== Mus musculus Aldh7a1 – Alpha-aminoadipic semialdehyde dehydrogenase [Q9DBF1] (entries 1 to 218 of 437) ==

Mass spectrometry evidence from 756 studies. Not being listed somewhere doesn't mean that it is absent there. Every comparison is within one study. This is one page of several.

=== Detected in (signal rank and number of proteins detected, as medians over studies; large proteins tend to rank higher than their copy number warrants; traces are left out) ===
  full-grown oocytes [no. 52 of 3200 (2 studies, 46 to 58)]
  mini-oocytes [no. 72 of 6000 (1 study)]
  8-cell embryo [no. 50 of 1900 (4 studies, 47 to 94)]
  germinal vesicle oocytes [no. 76 of 3800 (2 studies, 67 to 84)]
  1-cell embryo [no. 56 of 2000 (2 studies, 46 to 65)]
  2-cell embryo [no. 54 of 1800 (2 studies, 49 to 59)]
  4-cell embryo [no. 56 of 1700 (4 studies, 49 to 91)]
  late 2-cell embryo [no. 100 of 5200 (2 studies, 88 to 120)]
  morula [no. 73 of 2400 (4 studies, 45 to 110)]
  metaphase II oocytes [no. 60 of 1600 (1 study)]
  late 1-cell embryo [no. 110 of 5200 (2 studies, 92 to 120)]
  MII oocytes [no. 94 of 3800 (4 studies, 45 to 110)]
  hepatocytes [no. 120 of 3900 (5 studies, 71 to 910)]
  liver [no. 140 of 4300 (99 studies, middle half 100 to 220)]
  oocytes [no. 110 of 2000 (8 studies, middle half 81 to 180)]
  pancreas [no. 180 of 4800 (4 studies, 77 to 290)]
  lens fiber cells [no. 120 of 2300 (1 study)]
  astrocytes [no. 210 of 6800 (2 studies, 100 to 310)]
  blastocyst [no. 180 of 4200 (5 studies, 81 to 920)]
  kidney [no. 210 of 4800 (28 studies, middle half 190 to 280)]
  lacrimal gland [no. 120 of 1500 (1 study)]
  kidney cortex [no. 160 of 1700 (2 studies, 84 to 240)]
  lens [no. 220 of 3100 (2 studies, 190 to 260)]
  peripheral nerve [no. 230 of 2900 (1 study)]
  sublingual gland [no. 270 of 3900 (1 study)]
  submandibular gland [no. 270 of 3900 (1 study)]
  midbrain [no. 340 of 5100 (1 study)]
  cortical astrocytes [no. 300 of 3900 (2 studies, 250 to 350)]
  brain endothelial cells [no. 320 of 4300 (5 studies, 240 to 990)]
  kidney tubules [no. 410 of 6100 (2 studies, 400 to 410)]
  primary hepatocytes [no. 380 of 4900 (2 studies, 160 to 600)]
  thoracic aorta [no. 490 of 7900 (1 study)]
  reprogrammed hepatocytes [no. 350 of 3800 (1 study)]
  seminal vesicle [no. 140 of 560 (1 study)]
  embryo [no. 440 of 5400 (2 studies, 90 to 780)]
  subcutaneous adipose tissue [no. 500 of 6200 (2 studies, 290 to 710)]
  kidney (Mus musculus with Mouse kidney parvovirus) [no. 290 of 2100 (1 study)]
  cortical cultures [no. 420 of 4200 (1 study)]
  Y1 cells [no. 380 of 3400 (1 study)]
  testis [no. 460 of 4800 (10 studies, middle half 320 to 600)]
  spinal cord stem cell cultures [no. 460 of 4900 (1 study)]
  skin fibroblasts [no. 490 of 5400 (1 study)]
  oocytes and preimplantation embryos [no. 350 of 2600 (1 study)]
  hepatoma cells [no. 640 of 8600 (1 study)]
  cortical cultures (Mus musculus with Human alphaherpesvirus 1) [no. 440 of 4100 (1 study)]
  lung fibroblasts [no. 590 of 7100 (1 study)]
  glomeruli [no. 700 of 9700 (1 study)]
  prostate [no. 400 of 3100 (2 studies, 370 to 430)]
  forebrain [no. 500 of 4700 (2 studies, 160 to 840)]
  corpus callosum [no. 520 of 5100 (2 studies, 470 to 570)]
  ventral tegmental area [no. 440 of 3200 (1 study)]
  nucleus pulposus [no. 510 of 4300 (1 study)]
  prefrontal cortex [no. 610 of 5600 (4 studies, 390 to 1600)]
  visceral adipose tissue [no. 650 of 6300 (2 studies, 510 to 790)]
  thalamus [no. 590 of 5200 (2 studies, 520 to 660)]
  suprachiasmatic nucleus [no. 330 of 1500 (1 study)]
  alveolar type 2 cells [no. 530 of 3700 (1 study)]
  circle of Willis [no. 570 of 4000 (1 study)]
  stomach [no. 830 of 7700 (3 studies, 770 to 1400)]
  medial prefrontal cortex [no. 470 of 2400 (1 study)]
  KPK cells [no. 590 of 3700 (1 study)]
  hippocampal slice culture [no. 410 of 1800 (1 study)]
  sciatic nerve [no. 720 of 5500 (6 studies, 260 to 980)]
  cerebral cortex [no. 670 of 4500 (15 studies, middle half 450 to 1100)]
  podocytes [no. 740 of 5500 (2 studies, 340 to 1100)]
  hippocampus [no. 640 of 4100 (46 studies, middle half 550 to 780)]
  KP-1 cells [no. 610 of 3600 (1 study)]
  gastruloids [no. 730 of 5000 (1 study)]
  calvarial osteoblasts [no. 720 of 4800 (1 study)]
  epididymal white adipose tissue [no. 720 of 4800 (5 studies, 460 to 1300)]
  brain [no. 700 of 4400 (45 studies, middle half 500 to 840)]
  superior mesenteric artery [no. 520 of 2400 (1 study)]
  cortico-hippocampal neurons [no. 660 of 3800 (1 study)]
  spermatogonia [no. 820 of 5900 (2 studies, 650 to 1000)]
  urine [no. 480 of 2000 (1 study)]
  triceps brachii muscle [no. 480 of 2000 (1 study)]
  type II pneumocytes [no. 440 of 1600 (1 study)]
  muscle [no. 650 of 3500 (2 studies, 410 to 890)]
  pancreatic islets [no. 840 of 5700 (6 studies, 670 to 1500)]
  lymph node fibroblastic reticular cells [no. 590 of 2800 (1 study)]
  cortex [no. 650 of 3400 (4 studies, 340 to 1100)]
  neural retina [no. 890 of 6200 (2 studies, 540 to 1200)]
  embryo head [no. 970 of 7400 (1 study)]
  sperm [no. 740 of 4200 (3 studies, 720 to 1000)]
  olfactory bulb [no. 690 of 3600 (3 studies, 360 to 1400)]
  gonadal adipose tissue [no. 930 of 6400 (1 study)]
  cerebellum [no. 700 of 3500 (12 studies, middle half 570 to 1100)]
  hippocampal neurons [no. 1000 of 7300 (2 studies, 930 to 1100)]
  retinal progenitor cells [no. 820 of 4700 (1 study)]
  spinal cord neural stem cells [no. 890 of 5400 (1 study)]
  hypothalamus [no. 770 of 3900 (9 studies, middle half 460 to 810)]
  spinal cord [no. 700 of 3300 (5 studies, 430 to 1400)]
  posterior presomitic mesoderm [no. 1100 of 7400 (1 study)]
  anterior presomitic mesoderm [no. 1100 of 7500 (1 study)]
  subcutaneous white adipose tissue [no. 970 of 6100 (3 studies, 880 to 1200)]
  striatum [no. 860 of 4700 (11 studies, middle half 680 to 1000)]
  pancreatic cancer organoids [no. 900 of 5100 (1 study)]
  head [no. 960 of 5800 (1 study)]
  orthotopic ovarian tumor [no. 390 of 930 (1 study)]
  glomerulus [no. 820 of 4200 (5 studies, 360 to 1600)]
  somites [no. 1100 of 7500 (1 study)]
  abscess interface (Mus musculus with Staphylococcus aureus) [no. 600 of 2200 (1 study)]
  rectus femoris muscle [no. 670 of 2700 (1 study)]
  ventral mesencephalon [no. 500 of 1500 (1 study)]
  LM3 cells [no. 1000 of 5800 (1 study)]
  cochlea [no. 470 of 1300 (1 study)]
  medial forebrain bundle [no. 510 of 1500 (1 study)]
  B16 cells [no. 1000 of 5600 (1 study)]
  LLC cells [no. 1000 of 5500 (1 study)]
  soleus muscle [no. 880 of 4200 (7 studies, 410 to 1200)]
  gonadal white adipose tissue [no. 440 of 1000 (1 study)]
  spermatocytes [no. 1100 of 7000 (1 study)]
  aortic root [no. 680 of 2400 (1 study)]
  retina [no. 770 of 3100 (15 studies, middle half 580 to 910)]
  brain interstitial fluid [no. 320 of 510 (1 study)]
  dentate gyrus granule cell layer [no. 860 of 3700 (1 study)]
  muscle-tendon junction [no. 830 of 3400 (1 study)]
  cancer-associated fibroblasts [no. 1100 of 5500 (1 study)]
  hippocampal CA pyramidal cell layer [no. 870 of 3800 (1 study)]
  cardiomyocytes [no. 890 of 3900 (2 studies, 880 to 900)]
  cerebrospinal fluid [no. 630 of 1900 (3 studies, 550 to 800)]
  kidney glomerulus [no. 1300 of 8800 (1 study)]
  nucleus accumbens [no. 600 of 1700 (4 studies, 340 to 660)]
  Hepa 1-6 cells [no. 1100 of 6100 (2 studies, 650 to 1600)]
  tenocytes [no. 1100 of 6200 (1 study)]
  extensor digitorum longus muscle [no. 860 of 3400 (2 studies, 840 to 880)]
  brainstem [no. 1000 of 5000 (2 studies, 680 to 1400)]
  dorsal root ganglion [no. 1300 of 7900 (3 studies, 810 to 1300)]
  cortical thymic epithelial cells [no. 820 of 2900 (1 study)]
  pancreatic epithelial cells [no. 1100 of 5400 (1 study)]
  frontal cortex [no. 1000 of 4200 (3 studies, 690 to 1500)]
  ovary [no. 1300 of 6900 (2 studies, 1100 to 1500)]
  caudate putamen [no. 600 of 1500 (1 study)]
  neural progenitor cells [no. 1100 of 4600 (2 studies, 940 to 1200)]
  cardiac outflow tract [no. 1300 of 6200 (1 study)]
  CGR8 cells [no. 1200 of 6000 (1 study)]
  skeletal muscle [no. 910 of 3200 (14 studies, middle half 830 to 1200)]
  microglia [no. 1200 of 6000 (9 studies, middle half 1100 to 1400)]
  fibroblasts [no. 1300 of 6400 (2 studies, 870 to 1700)]
  right atrium [no. 1200 of 5500 (2 studies, 1000 to 1400)]
  left atrium [no. 1200 of 5300 (2 studies, 1100 to 1300)]
  iKras PDAC cells [no. 1200 of 5100 (1 study)]
  large intestine [no. 1400 of 7300 (1 study)]
  skeletal muscle fibers [no. 710 of 1800 (1 study)]
  mammary tumor cells [no. 870 of 2800 (2 studies, 810 to 920)]
  lung [no. 1200 of 5000 (21 studies, middle half 640 to 1400)]
  liver endothelial cells [no. 1100 of 4100 (1 study)]
  thymus [no. 1500 of 7800 (3 studies, 780 to 1900)]
  cultured microglia [no. 1400 of 7000 (1 study)]
  mIMCD-3 cells [no. 1200 of 5100 (2 studies, 670 to 1800)]
  EpH4 cells [no. 730 of 1800 (1 study)]
  gastrocnemius muscle [no. 950 of 3100 (6 studies, 760 to 1100)]
  cecum [no. 1100 of 4200 (1 study)]
  embryonic fibroblasts [no. 1400 of 6400 (22 studies, middle half 960 to 1800)]
  aortic arch [no. 770 of 1900 (2 studies, 510 to 1000)]
  liver sinusoidal endothelial cells [no. 1400 of 6500 (1 study)]
  heart left ventricle [no. 1200 of 4200 (5 studies, 590 to 1400)]
  heart [no. 1100 of 4100 (29 studies, middle half 900 to 1600)]
  right ventricle [no. 1200 of 4800 (4 studies, 1100 to 1500)]
  pericytes [no. 1300 of 5000 (1 study)]
  MIN6 cells [no. 1600 of 8300 (1 study)]
  aorta [no. 1100 of 3600 (5 studies, 520 to 1200)]
  rod photoreceptors [no. 590 of 1100 (1 study)]
  cortical GFP-negative cells [no. 1100 of 3900 (2 studies, 870 to 1400)]
  left ventricle [no. 1300 of 4700 (6 studies, 1000 to 1600)]
  neural stem cells [no. 1100 of 3600 (4 studies, 310 to 1300)]
  adipose tissue [no. 1500 of 6500 (1 study)]
  tail tendon [no. 900 of 2300 (1 study)]
  motor cortex [no. 850 of 2100 (1 study)]
  tendon [no. 1200 of 3600 (1 study)]
  mixed forebrain culture [no. 1100 of 3300 (1 study)]
  lung adenocarcinoma cells [no. 1400 of 5500 (1 study)]
  embryonic stem cells [no. 1400 of 4900 (26 studies, middle half 1100 to 1700)]
  BV-2 cells [no. 1800 of 8100 (1 study)]
  kidney abscess (Mus musculus with Staphylococcus aureus) [no. 920 of 2100 (1 study)]
  mesangial cells [no. 1200 of 3500 (1 study)]
  diaphragm [no. 1600 of 6100 (1 study)]
  neuroblastoma tumor [no. 1900 of 8200 (2 studies, 1200 to 2500)]
  3T3-L1 adipocytes [no. 1100 of 3000 (1 study)]
  brown adipose tissue [no. 1400 of 4500 (10 studies, middle half 920 to 1600)]
  mammary xenograft tumor (Homo sapiens with Mus musculus) [no. 1900 of 8100 (1 study)]
  small mesenteric artery [no. 680 of 1100 (1 study)]
  NSC-34 cells [no. 1700 of 6300 (1 study)]
  GT1-7 cells [no. 1300 of 3700 (1 study)]
  quadriceps muscle [no. 1200 of 3100 (3 studies, 740 to 1200)]
  dentate gyrus [no. 1300 of 3800 (2 studies, 910 to 1700)]
  middle cerebral artery [no. 710 of 1100 (1 study)]
  Pfa1 cells [no. 1400 of 4100 (1 study)]
  MEF cells [no. 1500 of 5100 (1 study)]
  cortical neurons (Mus musculus with West Nile virus) [no. 1500 of 4800 (1 study)]
  trachea [no. 780 of 1300 (1 study)]
  jejunum [no. 1900 of 7600 (2 studies, 860 to 3000)]
  Paneth cells (Mus musculus with Salmonella enterica) [no. 1500 of 4600 (1 study)]
  ML-1 cells [no. 1900 of 7000 (1 study)]
  distal colon [no. 1800 of 6000 (1 study)]
  round spermatids [no. 1800 of 6100 (2 studies, 1300 to 2300)]
  Purkinje cells [no. 1200 of 2600 (1 study)]
  proximal colon [no. 1800 of 5900 (1 study)]
  embryonic cerebral cortex [no. 1800 of 6200 (2 studies, 1400 to 2200)]
  Pfa1 embryonic fibroblasts [no. 1200 of 2800 (1 study)]
  forepaw [no. 1400 of 3500 (1 study)]
  hippocampal graft (Homo sapiens with Mus musculus) [no. 2000 of 7600 (1 study)]
  tibialis anterior muscle [no. 1000 of 2000 (3 studies, 640 to 1600)]
  small intestine [no. 1800 of 6000 (2 studies, 1700 to 2000)]
  blood plasma [no. 1200 of 2400 (1 study)]
  reticulocytes [no. 1100 of 1900 (1 study)]
  Paneth cells [no. 1600 of 4600 (1 study)]
  colon [no. 1500 of 3900 (9 studies, middle half 1200 to 1700)]
  pluripotent stem cells [no. 2100 of 7000 (1 study)]
  back skin dermis [no. 1100 of 1900 (1 study)]
  spleen [no. 2200 of 7800 (8 studies, middle half 1900 to 2400)]
  intestine [no. 2000 of 6000 (4 studies, 370 to 3800)]
  forebrain excitatory neurons [no. 1700 of 4700 (1 study)]
  heart infarct border zone [no. 1400 of 2900 (1 study)]
  flexor digitorum brevis muscle [no. 1000 of 1700 (1 study)]
  peritoneal macrophages [no. 2100 of 6800 (1 study)]
  gonadal white adipocytes [no. 2300 of 7600 (1 study)]
  cortical neurons [no. 1900 of 5200 (8 studies, middle half 1400 to 2300)]